# BT_1806 – Acyl-CoA dehydrogenase, Bacteroides thetaiotaomicron

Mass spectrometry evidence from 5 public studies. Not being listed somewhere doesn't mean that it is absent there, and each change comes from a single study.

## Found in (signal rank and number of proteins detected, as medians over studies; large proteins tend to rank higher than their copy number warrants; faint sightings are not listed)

cultured cells (Bacteroides thetaiotaomicron with Agathobacter rectalis): rank 140 of 2000 (1 study)
cultured cells: rank 200 of 1900 (4 studies, 110 to 280)

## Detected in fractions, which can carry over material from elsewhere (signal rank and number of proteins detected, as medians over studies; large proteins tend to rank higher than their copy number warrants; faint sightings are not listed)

cultured cells, membranes: rank 510 of 3200 (1 study)

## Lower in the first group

egg-white protein vs yeast protein as sole carbon source [Bacteroides thetaiotaomicron VPI-5482 cultures in minimal medium]: 1.6× (n=4)
BT1221 (G6PDH) deletion vs wild type [whole cells of Bacteroides thetaiotaomicron VPI-5482]: 1.7× (n=6)